# Saccharomyces cerevisiae ATP synthase subunit epsilon, mitochondrial (ATP15) [P21306]

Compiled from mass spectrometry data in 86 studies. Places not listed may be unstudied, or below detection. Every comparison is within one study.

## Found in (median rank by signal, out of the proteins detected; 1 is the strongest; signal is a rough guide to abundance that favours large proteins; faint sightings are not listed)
  colonies  rank 290 of 2500 (1 study)
  meiotic cells  rank 540 of 2600 (1 study)
  cultured cells  rank 880 of 3000 (70 studies, middle half 560 to 1100)

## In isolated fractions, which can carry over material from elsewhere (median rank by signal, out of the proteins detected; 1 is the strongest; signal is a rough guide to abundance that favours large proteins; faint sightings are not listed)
  cultured cells, mitochondria  rank 70 of 2700 (6 studies, 14 to 410)
  cultured cells, nucleus  rank 84 of 3300 (1 study)
  cultured cells, 3,000 g pellet  rank 240 of 3900 (1 study)
  cultured cells, 1,000 g pellet  rank 280 of 3900 (1 study)
  cultured cells, vacuoles  rank 430 of 2000 (2 studies, 420 to 440)
  cultured cells, 6,000 g pellet  rank 650 of 4000 (1 study)
  cultured cells, insoluble fraction  rank 660 of 2800 (1 study)
  cultured cells, soluble fraction  rank 780 of 2700 (1 study)

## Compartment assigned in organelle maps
  mitochondrion  yeast cells

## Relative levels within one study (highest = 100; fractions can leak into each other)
  fractions of cultured cells: 100 kDa filter retentate 100, 50 kDa filter retentate 25, 30 kDa filter retentate 15
  fractions of cultured cells: 3,000 g pellet 100, 1,000 g pellet 80, 6,000 g pellet 25, 12,000 g pellet 1

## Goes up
  Saccharomyces cerevisiae cells; ethanol vs glucose as carbon source, wild type: 9.3× (n=4)

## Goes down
  Saccharomyces cerevisiae bioethanol strain Ethanol Red grown in anaerobic glucose-limited chemostats; 12 °C vs 30 °C: 35× (n=3)
  Saccharomyces cerevisiae cells grown in synthetic complete glucose medium; ups1Δ vs wild type: 1.8× (n=4)
  Saccharomyces cerevisiae cells; 42 °C for 60 min vs 25 °C, Hsf1-depleted Msn2/4-deleted cells: 1.7× (n=3)
  Saccharomyces cerevisiae cells; 2 h recovery vs YPE growth, wild type: 1.8× (n=3)
  Saccharomyces cerevisiae W303-derived yeast cells; atg13 deletion vs wild type, both under nitrogen starvation: 1.6× (n=3)
  Saccharomyces cerevisiae W303-derived yeast cells; atg13 pho81 double deletion vs wild type, both under nitrogen starvation: 1.6× (n=3)
  mitochondria isolated from Saccharomyces cerevisiae YPH499 cells; 37 °C vs 23 °C in wild type: 1.6× (n=4)

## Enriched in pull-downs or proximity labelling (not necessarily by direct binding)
  Psd1-His containing complexes from mitochondria of Saccharomyces cerevisiae; Psd1-His vs untagged wild type: 11× (n=4)
  anti-HA immunoprecipitates from isolated mitochondria of Saccharomyces cerevisiae; Aim11-HA pull-down vs empty vector: quantified only in Aim11-HA (n=2)